Proteome of mock-infected, vehicle-treated human A549-ACE2 lung cells (1 to 257 of 5675)

A549 is a human lung adenocarcinoma cell line. Here it was engineered to express ACE2, the entry receptor for SARS-CoV and SARS-CoV-2. These cells were pretreated with PBS, the vehicle for the methylation inhibitor DZNep, then mock-infected and harvested 24 hours later as the baseline for infection and drug comparisons.

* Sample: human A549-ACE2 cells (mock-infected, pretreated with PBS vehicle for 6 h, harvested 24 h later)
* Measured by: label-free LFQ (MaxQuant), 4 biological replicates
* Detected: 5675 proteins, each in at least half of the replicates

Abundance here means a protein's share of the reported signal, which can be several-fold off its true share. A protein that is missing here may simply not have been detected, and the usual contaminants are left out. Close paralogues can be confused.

| rank | gene | protein | abundance (%) | found in |
| --- | --- | --- | --- | --- |
| 1 | ACTB | Actin, cytoplasmic 1 | 1.2 | 4/4 |
| 2 | GAPDH | Glyceraldehyde-3-phosphate dehydrogenase | 0.99 | 4/4 |
| 3 | KRT18 | Keratin, type I cytoskeletal 18 | 0.9 | 4/4 |
| 4 | AKR1B10 | Aldo-keto reductase family 1 member B10 | 0.77 | 4/4 |
| 5 | H2AX/H2AC1 | Histone H2AX | 0.76 | 4/4 |
| 6 | PKM | Pyruvate kinase PKM | 0.7 | 4/4 |
| 7 | H2BC4/H2BC9/H2BC15/… | Histone H2B type 1-C/E/F/G/I | 0.7 | 4/4 |
| 8 | KRT8 | Keratin, type II cytoskeletal 8 | 0.66 | 4/4 |
| 9 | ANXA2/ANXA2P2 | Annexin A2 | 0.65 | 4/4 |
| 10 | TXN | Thioredoxin | 0.65 | 4/4 |
| 11 | ALDH1A1 | Aldehyde dehydrogenase 1A1 | 0.62 | 4/4 |
| 12 | H4C1 | Histone H4 | 0.61 | 4/4 |
| 13 | LDHA | L-lactate dehydrogenase A chain | 0.56 | 4/4 |
| 14 | ANXA1 | Annexin A1 | 0.55 | 4/4 |
| 15 | ENO1 | Alpha-enolase | 0.55 | 4/4 |
| 16 | EEF1A1/EEF1A1P5 | Elongation factor 1-alpha 1 | 0.53 | 4/4 |
| 17 | HNRNPA1 | Heterogeneous nuclear ribonucleoprotein A1 | 0.5 | 4/4 |
| 18 | AKR1C1 | Aldo-keto reductase family 1 member C1 | 0.5 | 4/4 |
| 19 | TUBA1C | Tubulin alpha-1C chain | 0.47 | 4/4 |
| 20 | HSP90AA1 | Heat shock protein HSP 90-alpha | 0.46 | 4/4 |
| 21 | PPIA | Peptidyl-prolyl cis-trans isomerase A | 0.45 | 4/4 |
| 22 | TUBB4B | Tubulin beta-4B chain | 0.45 | 4/4 |
| 23 | HSP90AB1 | Heat shock protein HSP 90-beta | 0.44 | 4/4 |
| 24 | TMSB10 | Thymosin beta-10 | 0.43 | 4/4 |
| 25 | PRDX1 | Peroxiredoxin-1 | 0.43 | 4/4 |
| 26 | NPM1 | Nucleophosmin | 0.43 | 4/4 |
| 27 | H1-2 | Histone H1.2 | 0.41 | 4/4 |
| 28 | G6PD | Glucose-6-phosphate 1-dehydrogenase | 0.41 | 4/4 |
| 29 | UCHL1 | Ubiquitin carboxyl-terminal hydrolase isozyme L1 | 0.4 | 4/4 |
| 30 | HSPA8 | Heat shock cognate 71 kDa protein | 0.39 | 4/4 |
| 31 | IGFBP3 | Insulin-like growth factor-binding protein 3 | 0.39 | 4/4 |
| 32 | TMSB4X | Thymosin beta-4 | 0.37 | 4/4 |
| 33 | TKT | Transketolase | 0.37 | 4/4 |
| 34 | ALDOA | Fructose-bisphosphate aldolase A | 0.36 | 4/4 |
| 35 | RPS27A | Ubiquitin-ribosomal protein eS31 fusion protein | 0.35 | 4/4 |
| 36 | H3C15 | Histone H3.2 | 0.35 | 4/4 |
| 37 | NME2 | Nucleoside diphosphate kinase B | 0.34 | 4/4 |
| 38 | AKR1C2 | Aldo-keto reductase family 1 member C2 | 0.34 | 4/4 |
| 39 | H2AC18/H2AC20 | Histone H2A type 2-A | 0.33 | 4/4 |
| 40 | YWHAE | 14-3-3 protein epsilon | 0.33 | 4/4 |
| 41 | AKR1C3 | Aldo-keto reductase family 1 member C3 | 0.33 | 4/4 |
| 42 | SLC5A6 | Sodium-dependent multivitamin transporter | 0.32 | 4/4 |
| 43 | PGD | 6-phosphogluconate dehydrogenase, decarboxylating | 0.32 | 4/4 |
| 44 | VIM | Vimentin | 0.31 | 4/4 |
| 45 | S100A6 | Protein S100-A6 | 0.31 | 4/4 |
| 46 | TUBB | Tubulin beta chain | 0.31 | 4/4 |
| 47 | TPI1 | Triosephosphate isomerase | 0.3 | 4/4 |
| 48 | NQO1 | NAD(P)H dehydrogenase [quinone] 1 | 0.29 | 4/4 |
| 49 | EIF5A/EIF5AL1 | Eukaryotic translation initiation factor 5A-1 | 0.28 | 4/4 |
| 50 | HSPD1 | 60 kDa heat shock protein, mitochondrial | 0.28 | 4/4 |
| 51 | PFN1 | Profilin-1 | 0.27 | 4/4 |
| 52 | HNRNPA2B1 | Heterogeneous nuclear ribonucleoproteins A2/B1 | 0.27 | 4/4 |
| 53 | RPLP2 | Large ribosomal subunit protein P2 | 0.27 | 4/4 |
| 54 | EEF2 | Elongation factor 2 | 0.27 | 4/4 |
| 55 | SQSTM1 | Sequestosome-1 | 0.26 | 4/4 |
| 56 | TAGLN2 | Transgelin-2 | 0.26 | 4/4 |
| 57 | HSPA1A/HSPA1B | Heat shock 70 kDa protein 1A | 0.26 | 4/4 |
| 58 | PGK1 | Phosphoglycerate kinase 1 | 0.25 | 4/4 |
| 59 | TUBB8 | Tubulin beta-8 chain | 0.25 | 4/4 |
| 60 | GPI | Glucose-6-phosphate isomerase | 0.25 | 4/4 |
| 61 | LDHB | L-lactate dehydrogenase B chain | 0.25 | 4/4 |
| 62 | AKR1B1 | Aldo-keto reductase family 1 member B1 | 0.24 | 4/4 |
| 63 | ACTN4 | Alpha-actinin-4 | 0.24 | 4/4 |
| 64 | PFKM | ATP-dependent 6-phosphofructokinase, muscle type | 0.23 | 4/4 |
| 65 | GSTP1 | Glutathione S-transferase P | 0.23 | 4/4 |
| 66 | SLC25A6 | ADP/ATP translocase 3 | 0.22 | 4/4 |
| 67 | RPL7 | Large ribosomal subunit protein uL30 | 0.22 | 4/4 |
| 68 | MDH2 | Malate dehydrogenase, mitochondrial | 0.21 | 4/4 |
| 69 | S100A4 | Protein S100-A4 | 0.21 | 4/4 |
| 70 | LASP1 | LIM and SH3 domain protein 1 | 0.21 | 4/4 |
| 71 | EEF1D | Elongation factor 1-delta | 0.21 | 4/4 |
| 72 | YWHAZ | 14-3-3 protein zeta/delta | 0.2 | 4/4 |
| 73 | RPL4 | Large ribosomal subunit protein uL4 | 0.2 | 4/4 |
| 74 | CPLX2 | Complexin-2 | 0.2 | 4/4 |
| 75 | HSPE1 | 10 kDa heat shock protein, mitochondrial | 0.2 | 4/4 |
| 76 | RPS20 | Small ribosomal subunit protein uS10 | 0.2 | 4/4 |
| 77 | CFL1 | Cofilin-1 | 0.19 | 4/4 |
| 78 | EIF4A1 | Eukaryotic initiation factor 4A-I | 0.19 | 4/4 |
| 79 | RPS12 | Small ribosomal subunit protein eS12 | 0.19 | 4/4 |
| 80 | HSPB1 | Heat shock protein beta-1 | 0.18 | 4/4 |
| 81 | SLC3A2 | Amino acid transporter heavy chain SLC3A2 | 0.18 | 4/4 |
| 82 | NUDT4B/NUDT4/NUDT11/… | Diphosphoinositol polyphosphate phosphohydrolase NUDT4B | 0.18 | 4/4 |
| 83 | FASN | Fatty acid synthase | 0.18 | 4/4 |
| 84 | HNRNPK | Heterogeneous nuclear ribonucleoprotein K | 0.18 | 4/4 |
| 85 | CANX | Calnexin | 0.17 | 4/4 |
| 86 | CALR | Calreticulin | 0.17 | 4/4 |
| 87 | LGALS1 | Galectin-1 | 0.17 | 4/4 |
| 88 | FLNA | Filamin-A | 0.17 | 4/4 |
| 89 | RPL15 | Large ribosomal subunit protein eL15 | 0.17 | 4/4 |
| 90 | SFN | 14-3-3 protein sigma | 0.17 | 4/4 |
| 91 | TUBA1B | Tubulin alpha-1B chain | 0.17 | 4/4 |
| 92 | KRT7 | Keratin, type II cytoskeletal 7 | 0.16 | 4/4 |
| 93 | RPS3A | Small ribosomal subunit protein eS1 | 0.16 | 4/4 |
| 94 | UGDH | UDP-glucose 6-dehydrogenase | 0.16 | 4/4 |
| 95 | PTGES3 | Prostaglandin E synthase 3 | 0.16 | 4/4 |
| 96 | DPYSL2 | Dihydropyrimidinase-related protein 2 | 0.16 | 4/4 |
| 97 | ETFA | Electron transfer flavoprotein subunit alpha, mitochondrial | 0.16 | 4/4 |
| 98 | DBI | Acyl-CoA-binding protein | 0.16 | 4/4 |
| 99 | YWHAB | 14-3-3 protein beta/alpha | 0.15 | 4/4 |
| 100 | BLVRB | Flavin reductase (NADPH) | 0.15 | 4/4 |
| 101 | RPL12 | Large ribosomal subunit protein uL11 | 0.15 | 4/4 |
| 102 | MIF | Macrophage migration inhibitory factor | 0.15 | 4/4 |
| 103 | P4HB | Protein disulfide-isomerase | 0.15 | 4/4 |
| 104 | RPS2 | Small ribosomal subunit protein uS5 | 0.15 | 4/4 |
| 105 | HMGB1/HMGB1P1 | High mobility group protein B1 | 0.15 | 4/4 |
| 106 | TXNRD1 | Thioredoxin reductase 1, cytoplasmic | 0.15 | 4/4 |
| 107 | MYL6 | Myosin light polypeptide 6 | 0.15 | 4/4 |
| 108 | RPSA | Small ribosomal subunit protein uS2 | 0.15 | 4/4 |
| 109 | ACLY | ATP-citrate synthase | 0.15 | 4/4 |
| 110 | PCBP1 | Poly(rC)-binding protein 1 | 0.14 | 4/4 |
| 111 | S100A11 | Protein S100-A11 | 0.14 | 4/4 |
| 112 | CRIP1 | Cysteine-rich protein 1 | 0.14 | 4/4 |
| 113 | HMGN2 | Non-histone chromosomal protein HMG-17 | 0.14 | 4/4 |
| 114 | RAN | GTP-binding nuclear protein Ran | 0.14 | 4/4 |
| 115 | RPLP1 | Large ribosomal subunit protein P1 | 0.14 | 4/4 |
| 116 | TPM3 | Tropomyosin alpha-3 chain | 0.14 | 4/4 |
| 117 | RPL23A | Large ribosomal subunit protein uL23 | 0.14 | 4/4 |
| 118 | SOD1 | Superoxide dismutase [Cu-Zn] | 0.14 | 4/4 |
| 119 | RPL8 | Large ribosomal subunit protein uL2 | 0.14 | 4/4 |
| 120 | RPL5 | Large ribosomal subunit protein uL18 | 0.14 | 4/4 |
| 121 | ATP5F1B | ATP synthase F(1) complex subunit beta, mitochondrial | 0.14 | 4/4 |
| 122 | S100A10 | Protein S100-A10 | 0.14 | 4/4 |
| 123 | PGAM1 | Phosphoglycerate mutase 1 | 0.14 | 4/4 |
| 124 | HSPA5 | Endoplasmic reticulum chaperone BiP | 0.14 | 4/4 |
| 125 | RPS14 | Small ribosomal subunit protein uS11 | 0.14 | 4/4 |
| 126 | RPL17 | Large ribosomal subunit protein uL22 | 0.14 | 4/4 |
| 127 | PEBP1 | Phosphatidylethanolamine-binding protein 1 | 0.13 | 4/4 |
| 128 | RPL26 | Large ribosomal subunit protein uL24 | 0.13 | 4/4 |
| 129 | VCP | Transitional endoplasmic reticulum ATPase | 0.13 | 4/4 |
| 130 | RPS13 | Small ribosomal subunit protein uS15 | 0.13 | 4/4 |
| 131 | SET | Protein SET | 0.13 | 4/4 |
| 132 | RPS19 | Small ribosomal subunit protein eS19 | 0.13 | 4/4 |
| 133 | CTNNB1 | Catenin beta-1 | 0.13 | 4/4 |
| 134 | RPS10 | Small ribosomal subunit protein eS10 | 0.13 | 4/4 |
| 135 | CALM3/CALM2/CALM1 | Calmodulin-3 | 0.13 | 4/4 |
| 136 | CYB5B | Cytochrome b5 type B | 0.13 | 4/4 |
| 137 | TCP1 | T-complex protein 1 subunit alpha | 0.13 | 4/4 |
| 138 | AHNAK | Neuroblast differentiation-associated protein AHNAK | 0.13 | 4/4 |
| 139 | AHCY | Adenosylhomocysteinase | 0.13 | 4/4 |
| 140 | LMNA | Prelamin-A/C | 0.13 | 4/4 |
| 141 | CCT6A | T-complex protein 1 subunit zeta | 0.13 | 4/4 |
| 142 | NAP1L1 | Nucleosome assembly protein 1-like 1 | 0.13 | 4/4 |
| 143 | TUBB2B | Tubulin beta-2B chain | 0.12 | 4/4 |
| 144 | RPS4X | Small ribosomal subunit protein eS4, X isoform | 0.12 | 4/4 |
| 145 | RPL10A | Large ribosomal subunit protein uL1 | 0.12 | 4/4 |
| 146 | CLTC | Clathrin heavy chain 1 | 0.12 | 4/4 |
| 147 | PARK7 | Parkinson disease protein 7 | 0.12 | 4/4 |
| 148 | RPS3 | Small ribosomal subunit protein uS3 | 0.12 | 4/4 |
| 149 | HNRNPH1 | Heterogeneous nuclear ribonucleoprotein H | 0.12 | 4/4 |
| 150 | H2AZ2/H2AZ1 | Histone H2A.V | 0.12 | 4/4 |
| 151 | ATP5F1A | ATP synthase F(1) complex subunit alpha, mitochondrial | 0.12 | 4/4 |
| 152 | HSP90B1 | Endoplasmin | 0.12 | 4/4 |
| 153 | YWHAQ | 14-3-3 protein theta | 0.12 | 4/4 |
| 154 | RPS5 | Small ribosomal subunit protein uS7 | 0.12 | 4/4 |
| 155 | RPS9 | Small ribosomal subunit protein uS4 | 0.12 | 4/4 |
| 156 | GSR | Glutathione reductase, mitochondrial | 0.12 | 4/4 |
| 157 | FKBP1A | Peptidyl-prolyl cis-trans isomerase FKBP1A | 0.11 | 4/4 |
| 158 | YBX3 | Y-box-binding protein 3 | 0.11 | 4/4 |
| 159 | RPL14 | Large ribosomal subunit protein eL14 | 0.11 | 4/4 |
| 160 | ATPAF1 | ATP synthase mitochondrial F1 complex assembly factor 1 | 0.11 | 4/4 |
| 161 | C1QBP | Complement component 1 Q subcomponent-binding protein, mitochondrial | 0.11 | 4/4 |
| 162 | HNRNPU | Heterogeneous nuclear ribonucleoprotein U | 0.11 | 4/4 |
| 163 | NCL | Nucleolin | 0.11 | 4/4 |
| 164 | ALDH3A1 | Aldehyde dehydrogenase, dimeric NADP-preferring | 0.11 | 4/4 |
| 165 | RPL18A | Large ribosomal subunit protein eL20 | 0.11 | 4/4 |
| 166 | HNRNPA0 | Heterogeneous nuclear ribonucleoprotein A0 | 0.11 | 4/4 |
| 167 | EEF1G | Elongation factor 1-gamma | 0.11 | 4/4 |
| 168 | AKR1A1 | Aldo-keto reductase family 1 member A1 | 0.11 | 4/4 |
| 169 | CD44 | CD44 antigen | 0.11 | 4/4 |
| 170 | FLNB | Filamin-B | 0.11 | 4/4 |
| 171 | RPS7 | Small ribosomal subunit protein eS7 | 0.11 | 4/4 |
| 172 | PTBP1 | Polypyrimidine tract-binding protein 1 | 0.11 | 4/4 |
| 173 | PDIA3 | Protein disulfide-isomerase A3 | 0.11 | 4/4 |
| 174 | RPS18 | Small ribosomal subunit protein uS13 | 0.11 | 4/4 |
| 175 | YBX1 | Y-box-binding protein 1 | 0.11 | 4/4 |
| 176 | RPL7A | Large ribosomal subunit protein eL8 | 0.11 | 4/4 |
| 177 | CCT3 | T-complex protein 1 subunit gamma | 0.11 | 4/4 |
| 178 | RACK1 | Small ribosomal subunit protein RACK1 | 0.11 | 4/4 |
| 179 | TALDO1 | Transaldolase | 0.11 | 4/4 |
| 180 | RPL13 | Large ribosomal subunit protein eL13 | 0.1 | 4/4 |
| 181 | RTN4 | Reticulon-4 | 0.1 | 4/4 |
| 182 | WDR11 | WD repeat-containing protein 11 | 0.1 | 4/4 |
| 183 | BANF1 | Barrier-to-autointegration factor | 0.1 | 4/4 |
| 184 | RPS23 | Small ribosomal subunit protein uS12 | 0.1 | 4/4 |
| 185 | HSPA9 | Stress-70 protein, mitochondrial | 0.1 | 4/4 |
| 186 | BAZ1A | Bromodomain adjacent to zinc finger domain protein 1A | 0.1 | 4/4 |
| 187 | DSTN | Destrin | 0.099 | 4/4 |
| 188 | RPL3 | Large ribosomal subunit protein uL3 | 0.099 | 4/4 |
| 189 | IPO4 | Importin-4 | 0.098 | 4/4 |
| 190 | PFKP | ATP-dependent 6-phosphofructokinase, platelet type | 0.098 | 4/4 |
| 191 | STIP1 | Stress-induced-phosphoprotein 1 | 0.098 | 4/4 |
| 192 | RPL6 | Large ribosomal subunit protein eL6 | 0.097 | 4/4 |
| 193 | HNRNPL | Heterogeneous nuclear ribonucleoprotein L | 0.097 | 4/4 |
| 194 | GLRX3 | Glutaredoxin-3 | 0.097 | 4/4 |
| 195 | MYH9 | Myosin-9 | 0.095 | 4/4 |
| 196 | AKR1D1 | Aldo-keto reductase family 1 member D1 | 0.095 | 2/4 |
| 197 | MSN | Moesin | 0.095 | 4/4 |
| 198 | MCM6 | DNA replication licensing factor MCM6 | 0.094 | 4/4 |
| 199 | PCNA | Proliferating cell nuclear antigen | 0.094 | 4/4 |
| 200 | RAB10 | Ras-related protein Rab-10 | 0.094 | 4/4 |
| 201 | DDX5 | Probable ATP-dependent RNA helicase DDX5 | 0.093 | 4/4 |
| 202 | H1-3 | Histone H1.3 | 0.093 | 4/4 |
| 203 | RPL18 | Large ribosomal subunit protein eL18 | 0.093 | 4/4 |
| 204 | COX4I1 | Cytochrome c oxidase subunit 4 isoform 1, mitochondrial | 0.093 | 4/4 |
| 205 | PA2G4 | Proliferation-associated protein 2G4 | 0.092 | 4/4 |
| 206 | ALYREF | THO complex subunit 4 | 0.091 | 4/4 |
| 207 | FUBP1 | Far upstream element-binding protein 1 | 0.091 | 4/4 |
| 208 | RPS15A | Small ribosomal subunit protein uS8 | 0.09 | 4/4 |
| 209 | SERBP1 | SERPINE1 mRNA-binding protein 1 | 0.09 | 4/4 |
| 210 | BASP1 | Brain acid soluble protein 1 | 0.09 | 4/4 |
| 211 | PSMD13 | 26S proteasome non-ATPase regulatory subunit 13 | 0.089 | 4/4 |
| 212 | ARHGDIA | Rho GDP-dissociation inhibitor 1 | 0.089 | 4/4 |
| 213 | CSTB | Cystatin-B | 0.089 | 4/4 |
| 214 | SFPQ | Splicing factor, proline- and glutamine-rich | 0.089 | 4/4 |
| 215 | TPT1 | Translationally-controlled tumor protein | 0.089 | 4/4 |
| 216 | RPS27 | Small ribosomal subunit protein eS27 | 0.088 | 4/4 |
| 217 | PLEC | Plectin | 0.087 | 4/4 |
| 218 | GDI2 | Rab GDP dissociation inhibitor beta | 0.087 | 4/4 |
| 219 | PABPC1/PABPC3 | Polyadenylate-binding protein 1 | 0.087 | 4/4 |
| 220 | HNRNPM | Heterogeneous nuclear ribonucleoprotein M | 0.085 | 4/4 |
| 221 | ACTN1 | Alpha-actinin-1 | 0.085 | 4/4 |
| 222 | RPL29 | Large ribosomal subunit protein eL29 | 0.085 | 4/4 |
| 223 | ANXA5 | Annexin A5 | 0.084 | 4/4 |
| 224 | XRCC5 | X-ray repair cross-complementing protein 5 | 0.084 | 4/4 |
| 225 | PRDX3 | Thioredoxin-dependent peroxide reductase, mitochondrial | 0.084 | 4/4 |
| 226 | LRRC59 | Leucine-rich repeat-containing protein 59 | 0.084 | 4/4 |
| 227 | RPS15 | Small ribosomal subunit protein uS19 | 0.083 | 4/4 |
| 228 | RPL23 | Large ribosomal subunit protein uL14 | 0.083 | 4/4 |
| 229 | RPL27A | Large ribosomal subunit protein uL15 | 0.083 | 4/4 |
| 230 | KPNB1 | Importin subunit beta-1 | 0.083 | 4/4 |
| 231 | HMGA1 | High mobility group protein HMG-I/HMG-Y | 0.083 | 4/4 |
| 232 | SYNE1 | Nesprin-1 | 0.082 | 4/4 |
| 233 | RPL19 | Large ribosomal subunit protein eL19 | 0.082 | 4/4 |
| 234 | H3-3A | Histone H3.3 | 0.081 | 4/4 |
| 235 | SARS2 | Serine--tRNA ligase, mitochondrial | 0.081 | 4/4 |
| 236 | ANXA4 | Annexin A4 | 0.081 | 4/4 |
| 237 | PPIB | Peptidyl-prolyl cis-trans isomerase B | 0.081 | 4/4 |
| 238 | RPS16 | Small ribosomal subunit protein uS9 | 0.081 | 4/4 |
| 239 | PTMA | Prothymosin alpha | 0.08 | 4/4 |
| 240 | HINT1 | Adenosine 5'-monophosphoramidase HINT1 | 0.08 | 4/4 |
| 241 | XRCC6 | X-ray repair cross-complementing protein 6 | 0.08 | 4/4 |
| 242 | PSMA5 | Proteasome subunit alpha type-5 | 0.079 | 4/4 |
| 243 | RPS17 | Small ribosomal subunit protein eS17 | 0.079 | 4/4 |
| 244 | RPLP0/RPLP0P6 | Large ribosomal subunit protein uL10 | 0.079 | 4/4 |
| 245 | SRSF2 | Serine/arginine-rich splicing factor 2 | 0.079 | 4/4 |
| 246 | VCL | Vinculin | 0.079 | 4/4 |
| 247 | MAN2C1 | Alpha-mannosidase 2C1 | 0.079 | 4/4 |
| 248 | RPL27 | Large ribosomal subunit protein eL27 | 0.079 | 4/4 |
| 249 | HNRNPDL | Heterogeneous nuclear ribonucleoprotein D-like | 0.078 | 4/4 |
| 250 | RPS28 | Small ribosomal subunit protein eS28 | 0.078 | 4/4 |
| 251 | DDX39B | Spliceosome RNA helicase DDX39B | 0.078 | 4/4 |
| 252 | SUMO2 | Small ubiquitin-related modifier 2 | 0.078 | 4/4 |
| 253 | RPS26/RPS26P11 | Small ribosomal subunit protein eS26 | 0.077 | 4/4 |
| 254 | HSPA4 | Heat shock 70 kDa protein 4 | 0.077 | 4/4 |
| 255 | SP100 | Nuclear autoantigen Sp-100 | 0.077 | 4/4 |
| 256 | RPS6 | Small ribosomal subunit protein eS6 | 0.076 | 4/4 |
| 257 | PRDX5 | Peroxiredoxin-5, mitochondrial | 0.076 | 4/4 |

Besides actin, GAPDH and keratins 8 and 18, the most abundant proteins include detoxifying enzymes driven by the NRF2 antioxidant response: AKR1B10, AKR1C1–3, ALDH1A1, NQO1, thioredoxin, and the pentose-phosphate enzymes G6PD and PGD. Strong expression of these enzymes is a known trait of this cancer line.